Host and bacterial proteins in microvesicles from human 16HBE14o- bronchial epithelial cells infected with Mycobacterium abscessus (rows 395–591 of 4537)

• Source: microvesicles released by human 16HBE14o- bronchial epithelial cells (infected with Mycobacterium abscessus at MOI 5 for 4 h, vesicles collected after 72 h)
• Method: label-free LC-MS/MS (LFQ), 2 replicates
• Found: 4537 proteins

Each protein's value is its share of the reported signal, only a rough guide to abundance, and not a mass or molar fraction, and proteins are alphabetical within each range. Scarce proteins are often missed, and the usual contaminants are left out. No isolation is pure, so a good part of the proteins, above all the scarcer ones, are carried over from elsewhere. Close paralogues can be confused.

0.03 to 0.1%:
• ACTN1 Alpha-actinin-1 from Homo sapiens
• adk Adenylate kinase from Mycobacteroides abscessus
• AHNAK Neuroblast differentiation-associated protein AHNAK from Homo sapiens
• ALDH1A3 Retinaldehyde dehydrogenase 3 from Homo sapiens
• ARF4 ADP-ribosylation factor 4 from Homo sapiens
• ATP2A2 Sarcoplasmic/endoplasmic reticulum calcium ATPase 2 from Homo sapiens
• atpF ATP synthase subunit b from Mycobacteroides abscessus
• atpG ATP synthase gamma chain from Mycobacteroides abscessus
• BSG Basigin from Homo sapiens
• CAP1 Adenylyl cyclase-associated protein 1 from Homo sapiens
• CAPZA2 F-actin-capping protein subunit alpha-2 from Homo sapiens
• CAPZB F-actin-capping protein subunit beta from Homo sapiens
• CAV1 Caveolin-1 from Homo sapiens
• CCT5 T-complex protein 1 subunit epsilon from Homo sapiens
• COX4I1 Cytochrome c oxidase subunit 4 isoform 1, mitochondrial from Homo sapiens
• CTNNA1 Catenin alpha-1 from Homo sapiens
• cwsA Cell wall synthesis protein CwsA from Mycobacteroides abscessus
• DDX39B Spliceosome RNA helicase DDX39B from Homo sapiens
• DDX3X ATP-dependent RNA helicase DDX3X from Homo sapiens
• DDX5 Probable ATP-dependent RNA helicase DDX5 from Homo sapiens
• EBP 3-beta-hydroxysteroid-Delta(8),Delta(7)-isomerase from Homo sapiens
• efp Elongation factor P from Mycobacteroides abscessus
• EIF2S1 Eukaryotic translation initiation factor 2 subunit 1 from Homo sapiens
• EIF2S3/EIF2S3B Eukaryotic translation initiation factor 2 subunit 3 from Homo sapiens
• FASN Fatty acid synthase from Homo sapiens
• frr Ribosome-recycling factor from Mycobacteroides abscessus
• ftsZ Cell division protein FtsZ from Mycobacteroides abscessus
• GANAB Neutral alpha-glucosidase AB from Homo sapiens
• gcvH Glycine cleavage system H protein from Mycobacteroides abscessus
• gcvP Glycine dehydrogenase (decarboxylating) from Mycobacteroides abscessus
• glcB Malate synthase G from Mycobacteroides abscessus
• GNAI2 Guanine nucleotide-binding protein G(i) subunit alpha-2 from Homo sapiens
• GPI Glucose-6-phosphate isomerase from Homo sapiens
• HM13 Signal peptide peptidase from Homo sapiens
• HNRNPA3 Heterogeneous nuclear ribonucleoprotein A3 from Homo sapiens
• HNRNPAB Heterogeneous nuclear ribonucleoprotein A/B from Homo sapiens
• infA Translation initiation factor IF-1 from Mycobacteroides abscessus
• infB Translation initiation factor IF-2 from Mycobacteroides abscessus
• IQGAP1 Ras GTPase-activating-like protein IQGAP1 from Homo sapiens
• ISG15 Ubiquitin-like protein ISG15 from Homo sapiens
• MAB_0405c Secreted protein from Mycobacteroides abscessus
• MAB_0850 Probable acyl-coa thiolase FadA from Mycobacteroides abscessus
• MAB_0851 Probable fatty oxidation protein FadB from Mycobacteroides abscessus
• MAB_0944 Citrate synthase from Mycobacteroides abscessus
• MAB_0954 Peptidyl-prolyl cis-trans isomerase from Mycobacteroides abscessus
• MAB_1185c Probable enoyl-CoA hydratase echA8 from Mycobacteroides abscessus
• MAB_1319 FO synthase from Mycobacteroides abscessus
• MAB_1331 proline dehydrogenase from Mycobacteroides abscessus
• MAB_1384 Probable malate dehydrogenase from Mycobacteroides abscessus
• MAB_1388c Probable short-chain dehydrogenase/reductase from Mycobacteroides abscessus
• MAB_1506c MaoC-like domain-containing protein from Mycobacteroides abscessus
• MAB_1512 Probable fatty acid synthase Fas from Mycobacteroides abscessus
• MAB_1543 DUF732 domain-containing protein from Mycobacteroides abscessus
• MAB_1877c 3-oxoacyl-[acyl-carrier-protein] synthase 1 KasA from Mycobacteroides abscessus
• MAB_1886 DUF3052 domain-containing protein from Mycobacteroides abscessus
• MAB_1933c Glutamine synthetase from Mycobacteroides abscessus
• MAB_1955c DUF3043 domain-containing protein from Mycobacteroides abscessus
• MAB_1957 Core domain-containing protein from Mycobacteroides abscessus
• MAB_2224c Conserved hypothetical membrane protein from Mycobacteroides abscessus
• MAB_2234c AAA+ ATPase domain-containing protein from Mycobacteroides abscessus
• MAB_2304c DUF5078 domain-containing protein from Mycobacteroides abscessus
• MAB_2379 Hypothetical lipoprotein LpqH from Mycobacteroides abscessus
• MAB_2413c 6-phosphogluconate dehydrogenase, decarboxylating from Mycobacteroides abscessus
• MAB_2591c Phytanoyl-CoA dioxygenase from Mycobacteroides abscessus
• MAB_2723c 3-oxoacyl-[ACP] reductase (MabA) from Mycobacteroides abscessus
• MAB_3005c dUTPase from Mycobacteroides abscessus
• MAB_3239c Nitrogen regulatory protein P-II from Mycobacteroides abscessus
• MAB_3591c DNA-binding response regulator MtrA from Mycobacteroides abscessus
• MAB_3838c Ferredoxin reductase from Mycobacteroides abscessus
• MAB_3871c Possible ribonucleotide ABC transporter,ATP-binding from Mycobacteroides abscessus
• MAB_3912 Nucleotide-binding protein MAB_3912 from Mycobacteroides abscessus
• MAB_3983c Lipoprotein from Mycobacteroides abscessus
• MAB_4108c Methyltransferase MtfB from Mycobacteroides abscessus
• MAB_4114 Low molecular weight T-cell antigen from Mycobacteroides abscessus
• MAB_4127c Dihydrolipoyl dehydrogenase from Mycobacteroides abscessus
• MAB_4205 UspA domain-containing protein from Mycobacteroides abscessus
• MAB_4408c Alkyl hydroperoxide reductase C from Mycobacteroides abscessus
• MARCKS Myristoylated alanine-rich C-kinase substrate from Homo sapiens
• MDH1 Malate dehydrogenase, cytoplasmic from Homo sapiens
• metE 5-methyltetrahydropteroyltriglutamate--homocysteine methyltransferase from Mycobacteroides abscessus
• mscL Large-conductance mechanosensitive channel from Mycobacteroides abscessus
• MT-CO2 Cytochrome c oxidase subunit 2 from Homo sapiens
• NAP1L1 Nucleosome assembly protein 1-like 1 from Homo sapiens
• NCL Nucleolin from Homo sapiens
• NLRP2 NACHT, LRR and PYD domains-containing protein 2 from Homo sapiens
• PA2G4 Proliferation-associated protein 2G4 from Homo sapiens
• PABPC1 Polyadenylate-binding protein 1 from Homo sapiens
• PAICS Bifunctional phosphoribosylaminoimidazole carboxylase/phosphoribosylaminoimidazole succinocarboxamide synthetase from Homo sapiens
• PARK7 Parkinson disease protein 7 from Homo sapiens
• PCNA Proliferating cell nuclear antigen from Homo sapiens
• pdxS Pyridoxal 5'-phosphate synthase subunit PdxS from Mycobacteroides abscessus
• PFKP ATP-dependent 6-phosphofructokinase, platelet type from Homo sapiens
• PGAM1 Phosphoglycerate mutase 1 from Homo sapiens
• pgk Phosphoglycerate kinase from Mycobacteroides abscessus
• PHB1 Prohibitin 1 from Homo sapiens
• PLEC Plectin from Homo sapiens
• PLP2 Proteolipid protein 2 from Homo sapiens
• PPA1 Inorganic pyrophosphatase from Homo sapiens
• PPIB Peptidyl-prolyl cis-trans isomerase B from Homo sapiens
• PRDX5 Peroxiredoxin-5, mitochondrial from Homo sapiens
• prs Ribose-phosphate pyrophosphokinase from Mycobacteroides abscessus
• PSMA5 Proteasome subunit alpha type-5 from Homo sapiens
• PSMA7 Proteasome subunit alpha type-7 from Homo sapiens
• PSMD2 26S proteasome non-ATPase regulatory subunit 2 from Homo sapiens
• pup Prokaryotic ubiquitin-like protein Pup from Mycobacteroides abscessus
• RAB10 Ras-related protein Rab-10 from Homo sapiens
• RAB1B Ras-related protein Rab-1B from Homo sapiens
• RAB5C Ras-related protein Rab-5C from Homo sapiens
• RAB7A Ras-related protein Rab-7a from Homo sapiens
• RAB8A Ras-related protein Rab-8A from Homo sapiens
• RAC1/RAC3 Ras-related C3 botulinum toxin substrate 1 from Homo sapiens
• RAP1B/RAP1BL Ras-related protein Rap-1b from Homo sapiens
• rho Transcription termination factor Rho from Mycobacteroides abscessus
• RPL10 Ribosomal protein L10 from Homo sapiens
• RPL34 Large ribosomal subunit protein eL34 from Homo sapiens
• RPL38 Large ribosomal subunit protein eL38 from Homo sapiens
• rplO Large ribosomal subunit protein uL15 from Mycobacteroides abscessus
• rpmA Large ribosomal subunit protein bL27 from Mycobacteroides abscessus
• rpmJ Large ribosomal subunit protein bL36 from Mycobacteroides abscessus
• RPN1 Dolichyl-diphosphooligosaccharide--protein glycosyltransferase subunit 1 from Homo sapiens
• RPS10 Small ribosomal subunit protein eS10 from Homo sapiens
• RPS19 Small ribosomal subunit protein eS19 from Homo sapiens
• RPS24 Small ribosomal subunit protein eS24 from Homo sapiens
• rpsO Small ribosomal subunit protein uS15 from Mycobacteroides abscessus
• RTN4 Reticulon-4 from Homo sapiens
• SAR1A Small COPII coat GTPase SAR1A from Homo sapiens
• SERBP1 SERPINE1 mRNA-binding protein 1 from Homo sapiens
• SERPINH1 Serpin H1 from Homo sapiens
• SRP72 Signal recognition particle subunit SRP72 from Homo sapiens
• SRSF3 Serine/arginine-rich splicing factor 3 from Homo sapiens
• ST13/ST13P5/ST13P4 Hsc70-interacting protein from Homo sapiens
• SUMO2/SUMO4/SUMO3 Small ubiquitin-related modifier 2 from Homo sapiens
• SYNCRIP Heterogeneous nuclear ribonucleoprotein Q from Homo sapiens
• TAGLN2 Transgelin-2 from Homo sapiens
• TCP1 T-complex protein 1 subunit alpha from Homo sapiens
• TMED10 Transmembrane emp24 domain-containing protein 10 from Homo sapiens
• TMED9 Transmembrane emp24 domain-containing protein 9 from Homo sapiens
• TPM4 Tropomyosin alpha-4 chain from Homo sapiens
• TRIP13 Pachytene checkpoint protein 2 homolog from Homo sapiens
• TUBA4A Tubulin alpha-4A chain from Homo sapiens
• TUFM Elongation factor Tu, mitochondrial from Homo sapiens
• UCHL1 Ubiquitin carboxyl-terminal hydrolase isozyme L1 from Homo sapiens
• USP14 Ubiquitin carboxyl-terminal hydrolase 14 from Homo sapiens
• XRN2 5'-3' exoribonuclease 2 from Homo sapiens
• YBX1 Y-box-binding protein 1 from Homo sapiens

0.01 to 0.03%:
• ACTR3 Actin-related protein 3 from Homo sapiens
• ATIC Bifunctional purine biosynthesis protein ATIC from Homo sapiens
• BANF1 Barrier-to-autointegration factor from Homo sapiens
• CAPN1 Calpain-1 catalytic subunit from Homo sapiens
• CAPNS1 Calpain small subunit 1 from Homo sapiens
• CD59 CD59 glycoprotein from Homo sapiens
• clpB Chaperone protein ClpB from Mycobacteroides abscessus
• CTNND1 Catenin delta-1 from Homo sapiens
• DHX9 ATP-dependent RNA helicase A from Homo sapiens
• DNAJB11 DnaJ homolog subfamily B member 11 from Homo sapiens
• EHD1 EH domain-containing protein 1 from Homo sapiens
• glyA Serine hydroxymethyltransferase from Mycobacteroides abscessus
• guaB Inosine-5'-monophosphate dehydrogenase from Mycobacteroides abscessus
• HINT1 Adenosine 5'-monophosphoramidase HINT1 from Homo sapiens
• HNRNPR Heterogeneous nuclear ribonucleoprotein R from Homo sapiens
• HSD17B10 3-hydroxyacyl-CoA dehydrogenase type-2 from Homo sapiens
• ITGA2 Integrin alpha-2 from Homo sapiens
• MAB_0179 Acyl-AMP synthetase from Mycobacteroides abscessus
• MAB_0181 Propionyl-CoA carboxylase, beta subunit (PccB) from Mycobacteroides abscessus
• MAB_0343 Aspartokinase from Mycobacteroides abscessus
• MAB_0739c DUF1416 domain-containing protein from Mycobacteroides abscessus
• MAB_0972 Aldehyde dehydrogenase from Mycobacteroides abscessus
• MAB_1251c Fructose-1,6-bisphosphatase from Mycobacteroides abscessus
• MAB_1586c Uncharacterized protein from Mycobacteroides abscessus
• MAB_1967c Cytochrome bc1 complex Rieske iron-sulfur subunit from Mycobacteroides abscessus
• MAB_2065c Probable acyl-CoA dehydrogenase FadE from Mycobacteroides abscessus
• MAB_2190 DUF4333 domain-containing protein from Mycobacteroides abscessus
• MAB_2193c F420H(2)-dependent biliverdin reductase from Mycobacteroides abscessus
• MAB_2639c Pyruvate kinase from Mycobacteroides abscessus
• MAB_2722c Enoyl-[acyl-carrier-protein] reductase [NADH] from Mycobacteroides abscessus
• MAB_2730 Aconitate hydratase from Mycobacteroides abscessus
• MAB_2888c Probable transcriptional regulatory protein MAB_2888c from Mycobacteroides abscessus
• MAB_3046 DNA repair ATPase from Mycobacteroides abscessus
• MAB_3067c 35 kDa protein from Mycobacteroides abscessus
• MAB_3080 Antibiotic biosynthesis monooxygenase from Mycobacteroides abscessus
• MAB_4204 Amine oxidase from Mycobacteroides abscessus
• MAB_4442c Probable acetyl-CoA acyltransferase from Mycobacteroides abscessus
• MAB_4588c Probable enoyl-CoA hydratase/isomerase from Mycobacteroides abscessus
• MAB_4743c Dehydrogenase/reductase from Mycobacteroides abscessus
• MYL3 Myosin light chain 3 from Homo sapiens
• NONO Non-POU domain-containing octamer-binding protein from Homo sapiens
• PNP Purine nucleoside phosphorylase from Homo sapiens
• PODXL Podocalyxin from Homo sapiens
• PRMT1 Protein arginine N-methyltransferase 1 from Homo sapiens
• PSMA6 Proteasome subunit alpha type-6 from Homo sapiens
• RAB14 Ras-related protein Rab-14 from Homo sapiens
• RAB2A Ras-related protein Rab-2A from Homo sapiens
• RB1CC1 RB1-inducible coiled-coil protein 1 from Homo sapiens
• S100A16 Protein S100-A16 from Homo sapiens
• serC Phosphoserine aminotransferase from Mycobacteroides abscessus
• TPD52L2 Tumor protein D54 from Homo sapiens
• TRIM28 Transcription intermediary factor 1-beta from Homo sapiens